== C4B63_51g86 (C2 domain-containing protein) in Trypanosoma cruzi [A0A2V2V1W5] ==

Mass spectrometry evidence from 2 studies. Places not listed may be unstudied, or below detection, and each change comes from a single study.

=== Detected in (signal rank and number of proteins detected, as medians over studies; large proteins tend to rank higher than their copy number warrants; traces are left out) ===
• cultured cells (Trypanosoma cruzi with Rattus norvegicus) | #1200 of 3100 (1 study)
• trypomastigotes | #1500 of 2300 (1 study)
• cultured cells | #1900 of 3200 (1 study)

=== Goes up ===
• metacyclic trypomastigotes vs epimastigotes [Trypanosoma cruzi Sylvio X10 metacyclic trypomastigotes purified from culture vs Trypanosoma cruzi Sylvio X10 epimastigotes from axenic culture]: 3.9x (n=4)
• amastigotes vs epimastigotes [Trypanosoma cruzi Sylvio X10 amastigotes purified from infected H9-C2 cardiomyocyte cultures vs Trypanosoma cruzi Sylvio X10 epimastigotes from axenic culture]: 1.9x (n=4)
• cell-derived trypomastigotes vs epimastigotes [Trypanosoma cruzi Sylvio X10 cell culture-derived trypomastigotes from infected H9-C2 cardiomyocyte cultures vs Trypanosoma cruzi Sylvio X10 epimastigotes from axenic culture]: 3.4x (n=4)